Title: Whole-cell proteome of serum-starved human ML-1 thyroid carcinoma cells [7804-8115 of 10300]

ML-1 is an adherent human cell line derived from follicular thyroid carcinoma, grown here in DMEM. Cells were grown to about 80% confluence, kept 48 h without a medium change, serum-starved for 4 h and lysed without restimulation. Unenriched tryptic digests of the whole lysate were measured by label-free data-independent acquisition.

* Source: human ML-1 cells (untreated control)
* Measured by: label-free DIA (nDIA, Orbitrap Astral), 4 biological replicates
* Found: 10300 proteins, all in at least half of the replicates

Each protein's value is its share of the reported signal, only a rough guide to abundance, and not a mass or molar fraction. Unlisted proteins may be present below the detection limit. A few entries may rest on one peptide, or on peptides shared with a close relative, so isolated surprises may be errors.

* NRIP1 – Nuclear receptor-interacting protein 1 [5 ppm]
* DAAM1 – Disheveled-associated activator of morphogenesis 1 [5 ppm]
* TEC – Tyrosine-protein kinase Tec [5 ppm]
* KANSL1 – KAT8 regulatory NSL complex subunit 1 [5 ppm]
* ITGB1BP1 – Integrin beta-1-binding protein 1 [5 ppm]
* RHBDL2 – Rhomboid-related protein 2 [4.9 ppm]
* GATAD1 – GATA zinc finger domain-containing protein 1 [4.9 ppm]
* PIP5K1C – Phosphatidylinositol 4-phosphate 5-kinase type-1 gamma [4.9 ppm]
* CARD16 – Caspase recruitment domain-containing protein 16 [4.9 ppm]
* BMPR1A – Bone morphogenetic protein receptor type-1A [4.9 ppm]
* IFT46 – Intraflagellar transport protein 46 homolog [4.9 ppm]
* PROS1 – Vitamin K-dependent protein S [4.9 ppm]
* ZBTB1 – Zinc finger and BTB domain-containing protein 1 [4.9 ppm]
* FAAH – Fatty-acid amide hydrolase 1 [4.9 ppm]
* ADARB1 – Double-stranded RNA-specific editase 1 [4.9 ppm]
* BTN2A1 – Butyrophilin subfamily 2 member A1 [4.9 ppm]
* POLR3GL – DNA-directed RNA polymerase III subunit RPC7-like [4.9 ppm]
* SUGCT – Succinyl-CoA:glutarate CoA-transferase [4.9 ppm]
* MEX3A – RNA-binding protein MEX3A [4.9 ppm]
* DHRS13 – Dehydrogenase/reductase SDR family member 13 [4.9 ppm]
* PRR14L – Protein PRR14L [4.9 ppm]
* HOOK2 – Protein Hook homolog 2 [4.9 ppm]
* RBM24 – RNA-binding protein 24 [4.9 ppm]
* MRS2 – Magnesium transporter MRS2 homolog, mitochondrial [4.9 ppm]
* PLEKHM1 – Pleckstrin homology domain-containing family M member 1 [4.9 ppm]
* ICE2 – Little elongation complex subunit 2 [4.9 ppm]
* DNAJB5 – DnaJ homolog subfamily B member 5 [4.9 ppm]
* LRP6 – Low-density lipoprotein receptor-related protein 6 [4.9 ppm]
* MIEF2 – Mitochondrial dynamics protein MID49 [4.9 ppm]
* B9D2 – B9 domain-containing protein 2 [4.9 ppm]
* PHF21A – PHD finger protein 21A [4.9 ppm]
* TMCO3 – Transmembrane and coiled-coil domain-containing protein 3 [4.9 ppm]
* CX3CL1 – Fractalkine [4.9 ppm]
* WBP4 – WW domain-binding protein 4 [4.9 ppm]
* KPTN – KICSTOR complex protein kaptin [4.9 ppm]
* DCD – Dermcidin [4.9 ppm]
* BAP1 – Ubiquitin carboxyl-terminal hydrolase BAP1 [4.9 ppm]
* ZNF330 – Zinc finger protein 330 [4.9 ppm]
* CERS5 – Ceramide synthase 5 [4.9 ppm]
* CHST2 – Carbohydrate sulfotransferase 2 [4.9 ppm]
* PLXNA2 – Plexin-A2 [4.9 ppm]
* TSPYL2 – Testis-specific Y-encoded-like protein 2 [4.9 ppm]
* CLCN6 – H(+)/Cl(-) exchange transporter 6 [4.9 ppm]
* PGBD3 – PiggyBac transposable element-derived protein 3 [4.9 ppm]
* HOPX – Homeodomain-only protein [4.9 ppm]
* ZNF805 – Zinc finger protein 805 [4.9 ppm]
* RARG – Retinoic acid receptor gamma [4.8 ppm]
* CLK4 – Dual specificity protein kinase CLK4 [4.8 ppm]
* CCNL2 – Cyclin-L2 [4.8 ppm]
* DYRK1B – Dual specificity tyrosine-phosphorylation-regulated kinase 1B [4.8 ppm]
* TRMT10A – tRNA methyltransferase 10 homolog A [4.8 ppm]
* PRMT2 – Protein arginine N-methyltransferase 2 [4.8 ppm]
* NIPSNAP3B – Protein NipSnap homolog 3B [4.8 ppm]
* SETD9 – SET domain-containing protein 9 [4.8 ppm]
* SPP1 – Osteopontin [4.8 ppm]
* NICOL1 – NELL2-interacting cell ontogeny regulator 1 [4.8 ppm]
* AKIRIN2 – Akirin-2 [4.8 ppm]
* SPEG – Striated muscle preferentially expressed protein kinase [4.8 ppm]
* FER – Tyrosine-protein kinase Fer [4.8 ppm]
* PPP1R35 – Protein phosphatase 1 regulatory subunit 35 [4.8 ppm]
* PCDHA6 – Protocadherin alpha-6 [4.8 ppm]
* CENPH – Centromere protein H [4.8 ppm]
* MIS18BP1 – Mis18-binding protein 1 [4.8 ppm]
* RAB20 – Ras-related protein Rab-20 [4.8 ppm]
* ODF2L – Protein BCAP [4.8 ppm]
* WEE1 – Wee1-like protein kinase [4.8 ppm]
* PCDHGB5 – Protocadherin gamma-B5 [4.8 ppm]
* RTKN – Rhotekin [4.8 ppm]
* USB1 – U6 snRNA phosphodiesterase 1 [4.8 ppm]
* TMEM161A – Transmembrane protein 161A [4.8 ppm]
* LIMS3/LIMS4 – LIM and senescent cell antigen-like-containing domain protein 3 [4.8 ppm]
* LRRC7 – Leucine-rich repeat-containing protein 7 [4.8 ppm]
* STK11 – Serine/threonine-protein kinase STK11 [4.8 ppm]
* PLEKHF1 – Pleckstrin homology domain-containing family F member 1 [4.8 ppm]
* BORCS8 – BLOC-1-related complex subunit 8 [4.8 ppm]
* TNRC6A – Trinucleotide repeat-containing gene 6A protein [4.8 ppm]
* ESPL1 – Separin [4.8 ppm]
* WDR20 – WD repeat-containing protein 20 [4.8 ppm]
* XRCC3 – DNA repair protein XRCC3 [4.8 ppm]
* DDX43 – Probable ATP-dependent RNA helicase DDX43 [4.8 ppm]
* PIGL – N-acetylglucosaminyl-phosphatidylinositol de-N-acetylase [4.8 ppm]
* ZFP82 – Zinc finger protein 82 homolog [4.8 ppm]
* TTF1 – Transcription termination factor 1 [4.8 ppm]
* TUFT1 – Tuftelin [4.8 ppm]
* CASD1 – N-acetylneuraminate (7)9-O-acetyltransferase [4.8 ppm]
* DOCK11 – Dedicator of cytokinesis protein 11 [4.8 ppm]
* FOXJ2 – Forkhead box protein J2 [4.8 ppm]
* WRAP73 – WD repeat-containing protein WRAP73 [4.8 ppm]
* CHI3L1 – Chitinase-3-like protein 1 [4.8 ppm]
* SLC38A9 – Neutral amino acid transporter 9 [4.8 ppm]
* CFAP410 – Cilia- and flagella-associated protein 410 [4.7 ppm]
* MT2A – Metallothionein-2 [4.7 ppm]
* GPN2 – GPN-loop GTPase 2 [4.7 ppm]
* ADGRG2 – Adhesion G-protein coupled receptor G2 [4.7 ppm]
* INPP4B – Inositol polyphosphate 4-phosphatase type II [4.7 ppm]
* CADPS2 – Calcium-dependent secretion activator 2 [4.7 ppm]
* TMEM185B – Transmembrane protein 185B [4.7 ppm]
* ST3GAL4 – CMP-N-acetylneuraminate-beta-galactosamide-alpha-2,3-sialyltransferase 4 [4.7 ppm]
* RAB7B – Ras-related protein Rab-7b [4.7 ppm]
* GIPC3 – PDZ domain-containing protein GIPC3 [4.7 ppm]
* AKAP11 – A-kinase anchor protein 11 [4.7 ppm]
* TRPM7 – Transient receptor potential cation channel subfamily M member 7 [4.7 ppm]
* RBL2 – Retinoblastoma-like protein 2 [4.7 ppm]
* FGFR3 – Fibroblast growth factor receptor 3 [4.7 ppm]
* RNLS – Renalase [4.7 ppm]
* SLC27A3 – Long-chain fatty acid transport protein 3 [4.7 ppm]
* GSTM4 – Glutathione S-transferase Mu 4 [4.7 ppm]
* PEX10 – Peroxisome biogenesis factor 10 [4.7 ppm]
* SLC35A1 – CMP-sialic acid transporter [4.7 ppm]
* MUTYH – Adenine DNA glycosylase [4.7 ppm]
* EFR3B – Protein EFR3 homolog B [4.7 ppm]
* SERPINA3 – Alpha-1-antichymotrypsin [4.7 ppm]
* TDRP – Testis development-related protein [4.7 ppm]
* PTPRM – Receptor-type tyrosine-protein phosphatase mu [4.7 ppm]
* KRT16 – Keratin, type I cytoskeletal 16 [4.7 ppm]
* NUDT18 – 8-oxo-dGDP phosphatase NUDT18 [4.7 ppm]
* FAM43A – Protein FAM43A [4.7 ppm]
* ATRIP – ATR-interacting protein [4.7 ppm]
* CDIP1 – Cell death-inducing p53-target protein 1 [4.7 ppm]
* TCAF2 – TRPM8 channel-associated factor 2 [4.7 ppm]
* ENPP3 – Ectonucleotide pyrophosphatase/phosphodiesterase family member 3 [4.7 ppm]
* FAM171A1 – Protein FAM171A1 [4.7 ppm]
* WDR24 – GATOR2 complex protein WDR24 [4.7 ppm]
* B4GALNT3 – Beta-1,4-N-acetylgalactosaminyltransferase 3 [4.7 ppm]
* SEMA6B – Semaphorin-6B [4.7 ppm]
* FRY – Protein furry homolog [4.7 ppm]
* TEKT4 – Tektin-4 [4.7 ppm]
* VCPKMT – Protein N-lysine methyltransferase METTL21D [4.7 ppm]
* EVI5 – Ecotropic viral integration site 5 protein homolog [4.7 ppm]
* ACVR1B – Activin receptor type-1B [4.7 ppm]
* SBF2 – Myotubularin-related protein 13 [4.7 ppm]
* ARHGEF26 – Rho guanine nucleotide exchange factor 26 [4.7 ppm]
* SPPL2B – Signal peptide peptidase-like 2B [4.6 ppm]
* CNNM2 – Metal transporter CNNM2 [4.6 ppm]
* DKK3 – Dickkopf-related protein 3 [4.6 ppm]
* COL11A1 – Collagen alpha-1(XI) chain [4.6 ppm]
* ZNF462 – Zinc finger protein 462 [4.6 ppm]
* SP1 – Transcription factor Sp1 [4.6 ppm]
* MGAT5 – Alpha-1,6-mannosylglycoprotein 6-beta-N-acetylglucosaminyltransferase A [4.6 ppm]
* GASK1B – Golgi-associated kinase 1B [4.6 ppm]
* RTL8B – Retrotransposon Gag-like protein 8B [4.6 ppm]
* VGLL4 – Transcription cofactor vestigial-like protein 4 [4.6 ppm]
* DNAJB9 – DnaJ homolog subfamily B member 9 [4.6 ppm]
* NDEL1 – Nuclear distribution protein nudE-like 1 [4.6 ppm]
* GLCCI1 – Glucocorticoid-induced transcript 1 protein [4.6 ppm]
* MCRIP2 – MAPK regulated corepressor interacting protein 2 [4.6 ppm]
* HLA-DMB – HLA class II histocompatibility antigen, DM beta chain [4.6 ppm]
* CPTP – Ceramide-1-phosphate transfer protein [4.6 ppm]
* NUDT14 – Uridine diphosphate glucose pyrophosphatase NUDT14 [4.6 ppm]
* PALM3 – Paralemmin-3 [4.6 ppm]
* KCTD3 – BTB/POZ domain-containing protein KCTD3 [4.6 ppm]
* SHISA4 – Protein shisa-4 [4.6 ppm]
* MFHAS1 – Malignant fibrous histiocytoma-amplified sequence 1 [4.6 ppm]
* RGS20 – Regulator of G-protein signaling 20 [4.6 ppm]
* SLC35B3 – Adenosine 3'-phospho 5'-phosphosulfate transporter 2 [4.6 ppm]
* KDM5B – Lysine-specific demethylase 5B [4.6 ppm]
* SCARF2 – Scavenger receptor class F member 2 [4.6 ppm]
* NCALD – Neurocalcin-delta [4.6 ppm]
* ABHD13 – Protein ABHD13 [4.6 ppm]
* SLC26A6 – Solute carrier family 26 member 6 [4.6 ppm]
* GPATCH3 – G patch domain-containing protein 3 [4.6 ppm]
* ZNF451 – E3 SUMO-protein ligase ZNF451 [4.6 ppm]
* ASPHD1 – Aspartate beta-hydroxylase domain-containing protein 1 [4.6 ppm]
* SUV39H1 – Histone-lysine N-methyltransferase SUV39H1 [4.6 ppm]
* PIGB – GPI alpha-1,2-mannosyltransferase 3 [4.6 ppm]
* LHX1 – LIM/homeobox protein Lhx1 [4.6 ppm]
* TERF1 – Telomeric repeat-binding factor 1 [4.6 ppm]
* FNIP1 – Folliculin-interacting protein 1 [4.6 ppm]
* KBTBD7 – Kelch repeat and BTB domain-containing protein 7 [4.6 ppm]
* ARL14EP – ARL14 effector protein [4.6 ppm]
* TVP23B – Golgi apparatus membrane protein TVP23 homolog B [4.6 ppm]
* ST3GAL5 – Lactosylceramide alpha-2,3-sialyltransferase [4.6 ppm]
* BDP1 – Transcription factor TFIIIB component B'' homolog [4.5 ppm]
* BTBD9 – BTB/POZ domain-containing protein 9 [4.5 ppm]
* PJA2 – E3 ubiquitin-protein ligase Praja-2 [4.5 ppm]
* DNAJA4 – DnaJ homolog subfamily A member 4 [4.5 ppm]
* YAE1 – Protein YAE1 homolog [4.5 ppm]
* ZBTB7B – Zinc finger and BTB domain-containing protein 7B [4.5 ppm]
* NCBP2AS2 – Protein NCBP2AS2 [4.5 ppm]
* ZNF277 – Zinc finger protein 277 [4.5 ppm]
* C6orf136 – Uncharacterized protein C6orf136 [4.5 ppm]
* SLC6A8 – Sodium- and chloride-dependent creatine transporter 1 [4.5 ppm]
* INHBA – Inhibin beta A chain [4.5 ppm]
* ADCK5 – Uncharacterized aarF domain-containing protein kinase 5 [4.5 ppm]
* GALNT4 – Polypeptide N-acetylgalactosaminyltransferase 4 [4.5 ppm]
* DUSP16 – Dual specificity protein phosphatase 16 [4.5 ppm]
* CCP110 – Centriolar coiled-coil protein of 110 kDa [4.5 ppm]
* AOAH – Acyloxyacyl hydrolase [4.5 ppm]
* POLR1H – DNA-directed RNA polymerase I subunit RPA12 [4.5 ppm]
* ATG4C – Cysteine protease ATG4C [4.5 ppm]
* UMAD1 – UBAP1-MVB12-associated (UMA)-domain containing protein 1 [4.5 ppm]
* HES1 – Transcription factor HES-1 [4.5 ppm]
* LIAS – Lipoyl synthase, mitochondrial [4.5 ppm]
* SNAPC5 – snRNA-activating protein complex subunit 5 [4.5 ppm]
* WWP2 – NEDD4-like E3 ubiquitin-protein ligase WWP2 [4.5 ppm]
* SNAPC4 – snRNA-activating protein complex subunit 4 [4.5 ppm]
* OSBPL7 – Oxysterol-binding protein-related protein 7 [4.5 ppm]
* AP5B1 – AP-5 complex subunit beta-1 [4.5 ppm]
* EVA1B – Protein eva-1 homolog B [4.5 ppm]
* FAM118B – Protein FAM118B [4.5 ppm]
* SLC46A1 – Proton-coupled folate transporter [4.5 ppm]
* TFPT – TCF3 fusion partner [4.5 ppm]
* CLDN16 – Claudin-16 [4.5 ppm]
* CCDC8 – Coiled-coil domain-containing protein 8 [4.5 ppm]
* MAN1A1 – Mannosyl-oligosaccharide 1,2-alpha-mannosidase IA [4.5 ppm]
* TRIM34 – E3 ubiquitin-protein ligase TRIM34 [4.5 ppm]
* DYNC1I1 – Cytoplasmic dynein 1 intermediate chain 1 [4.5 ppm]
* CD36 – Platelet glycoprotein 4 [4.5 ppm]
* SLC35E2B – Solute carrier family 35 member E2B [4.5 ppm]
* CADM2 – Cell adhesion molecule 2 [4.5 ppm]
* MARK4 – MAP/microtubule affinity-regulating kinase 4 [4.5 ppm]
* UBE2J2 – Ubiquitin-conjugating enzyme E2 J2 [4.5 ppm]
* VPS9D1 – VPS9 domain-containing protein 1 [4.5 ppm]
* DGKE – Diacylglycerol kinase epsilon [4.5 ppm]
* DEPDC5 – GATOR1 complex protein DEPDC5 [4.5 ppm]
* BAHD1 – Bromo adjacent homology domain-containing 1 protein [4.5 ppm]
* PLEKHH3 – Pleckstrin homology domain-containing family H member 3 [4.5 ppm]
* PPP1R3F – Protein phosphatase 1 regulatory subunit 3F [4.5 ppm]
* HYCC2 – Hyccin 2 [4.5 ppm]
* IDNK – Probable gluconokinase [4.4 ppm]
* TXNDC11 – Thioredoxin domain-containing protein 11 [4.4 ppm]
* CFAP418 – Cilia- and flagella-associated protein 418 [4.4 ppm]
* CENPQ – Centromere protein Q [4.4 ppm]
* ZNF532 – Zinc finger protein 532 [4.4 ppm]
* MAN1C1 – Mannosyl-oligosaccharide 1,2-alpha-mannosidase IC [4.4 ppm]
* FHIP1A – FHF complex subunit HOOK-interacting protein 1A [4.4 ppm]
* KIF18A – Kinesin-like protein KIF18A [4.4 ppm]
* THSD4 – Thrombospondin type-1 domain-containing protein 4 [4.4 ppm]
* CUEDC1 – CUE domain-containing protein 1 [4.4 ppm]
* BMP1 – Bone morphogenetic protein 1 [4.4 ppm]
* ZNF185 – Zinc finger protein 185 [4.4 ppm]
* SLC35C2 – Solute carrier family 35 member C2 [4.4 ppm]
* PAN3 – PAN2-PAN3 deadenylation complex subunit PAN3 [4.4 ppm]
* DISP2 – Protein dispatched homolog 2 [4.4 ppm]
* ZNF740 – Zinc finger protein 740 [4.4 ppm]
* RIN2 – Ras and Rab interactor 2 [4.4 ppm]
* NGEF – Ephexin-1 [4.4 ppm]
* TMEM219 – Insulin-like growth factor-binding protein 3 receptor [4.4 ppm]
* USP30 – Ubiquitin carboxyl-terminal hydrolase 30 [4.4 ppm]
* ABTB2 – Ankyrin repeat and BTB/POZ domain-containing protein 2 [4.4 ppm]
* RAD51C – DNA repair protein RAD51 homolog 3 [4.4 ppm]
* FRMD3 – FERM domain-containing protein 3 [4.4 ppm]
* C2CD2 – C2 domain-containing protein 2 [4.4 ppm]
* LYRM1 – LYR motif-containing protein 1 [4.4 ppm]
* F13A1 – Coagulation factor XIII A chain [4.4 ppm]
* PABIR2 – PABIR family member 2 [4.4 ppm]
* CDK14 – Cyclin-dependent kinase 14 [4.4 ppm]
* TCIRG1 – V-type proton ATPase 116 kDa subunit a 3 [4.4 ppm]
* SEL1L3 – Protein sel-1 homolog 3 [4.4 ppm]
* BICRA – BRD4-interacting chromatin-remodeling complex-associated protein [4.4 ppm]
* PYURF – Protein preY, mitochondrial [4.4 ppm]
* PLCD1 – 1-phosphatidylinositol 4,5-bisphosphate phosphodiesterase delta-1 [4.4 ppm]
* PNPLA7 – Patatin-like phospholipase domain-containing protein 7 [4.4 ppm]
* NOTCH1 – Neurogenic locus notch homolog protein 1 [4.4 ppm]
* IFT80 – Intraflagellar transport protein 80 homolog [4.4 ppm]
* SLC35B4 – Nucleotide sugar transporter SLC35B4 [4.4 ppm]
* PDCD7 – Programmed cell death protein 7 [4.4 ppm]
* MAGEB6 – Melanoma-associated antigen B6 [4.4 ppm]
* CLGN – Calmegin [4.4 ppm]
* STOML1 – Stomatin-like protein 1 [4.3 ppm]
* SMC1B – Structural maintenance of chromosomes protein 1B [4.3 ppm]
* FAM111A – Serine protease FAM111A [4.3 ppm]
* CDK5RAP2 – CDK5 regulatory subunit-associated protein 2 [4.3 ppm]
* PNMA1 – Paraneoplastic antigen Ma1 [4.3 ppm]
* BBS1 – BBSome complex member BBS1 [4.3 ppm]
* COL20A1 – Collagen alpha-1(XX) chain [4.3 ppm]
* YJU2B – Probable splicing factor YJU2B [4.3 ppm]
* MEF2C – Myocyte-specific enhancer factor 2C [4.3 ppm]
* ANGPTL4 – Angiopoietin-related protein 4 [4.3 ppm]
* LIN52 – Protein lin-52 homolog [4.3 ppm]
* ANKRD16 – Ankyrin repeat domain-containing protein 16 [4.3 ppm]
* UBN1 – Ubinuclein-1 [4.3 ppm]
* LAMA2 – Laminin subunit alpha-2 [4.3 ppm]
* CEP85 – Centrosomal protein of 85 kDa [4.3 ppm]
* POTEJ – POTE ankyrin domain family member J [4.3 ppm]
* CA11 – Carbonic anhydrase-related protein 11 [4.3 ppm]
* FIGN – Fidgetin [4.3 ppm]
* TASP1 – Threonine aspartase 1 [4.3 ppm]
* FIGNL1 – Fidgetin-like protein 1 [4.3 ppm]
* BOK – Bcl-2-related ovarian killer protein [4.3 ppm]
* ACACB – Acetyl-CoA carboxylase 2 [4.3 ppm]
* SLC10A7 – Sodium/bile acid cotransporter 7 [4.3 ppm]
* SEMA3A – Semaphorin-3A [4.3 ppm]
* MCC – Colorectal mutant cancer protein [4.3 ppm]
* IGFBP2 – Insulin-like growth factor-binding protein 2 [4.3 ppm]
* RWDD3 – RWD domain-containing protein 3 [4.3 ppm]
* TDG – G/T mismatch-specific thymine DNA glycosylase [4.3 ppm]
* FBXO9 – F-box only protein 9 [4.3 ppm]
* SUMO3 – Small ubiquitin-related modifier 3 [4.3 ppm]
* MINDY4 – Probable ubiquitin carboxyl-terminal hydrolase MINDY-4 [4.3 ppm]
* SETD1B – Histone-lysine N-methyltransferase SETD1B [4.3 ppm]
* STAT4 – Signal transducer and activator of transcription 4 [4.3 ppm]
* APBA2 – Amyloid-beta A4 precursor protein-binding family A member 2 [4.3 ppm]
* EPN3 – Epsin-3 [4.3 ppm]
* RENBP – N-acylglucosamine 2-epimerase [4.3 ppm]
* MICU3 – Calcium uptake protein 3, mitochondrial [4.3 ppm]
* LRFN1 – Leucine-rich repeat and fibronectin type III domain-containing protein 1 [4.3 ppm]
* RUNX3 – Runt-related transcription factor 3 [4.3 ppm]
* ITGA11 – Integrin alpha-11 [4.3 ppm]
* ULK1 – Serine/threonine-protein kinase ULK1 [4.3 ppm]
* ZMAT5 – Zinc finger matrin-type protein 5 [4.3 ppm]
* ITGA9 – Integrin alpha-9 [4.3 ppm]
* ZBED6 – Zinc finger BED domain-containing protein 6 [4.3 ppm]
* SMIM7 – Small integral membrane protein 7 [4.3 ppm]
* IGDCC4 – Immunoglobulin superfamily DCC subclass member 4 [4.3 ppm]
* ASRGL1 – Isoaspartyl peptidase/L-asparaginase [4.3 ppm]
* LIPT2 – Octanoyl-[acyl-carrier-protein]:protein N-octanoyltransferase LIPT2, mitochondrial [4.2 ppm]
* B4GALT5 – Beta-1,4-galactosyltransferase 5 [4.2 ppm]
* SDCBP2 – Syntenin-2 [4.2 ppm]
* C4orf46 – Renal cancer differentiation gene 1 protein [4.2 ppm]
* PPP2R5B – Serine/threonine-protein phosphatase 2A 56 kDa regulatory subunit beta isoform [4.2 ppm]
* JMJD4 – 2-oxoglutarate and iron-dependent oxygenase JMJD4 [4.2 ppm]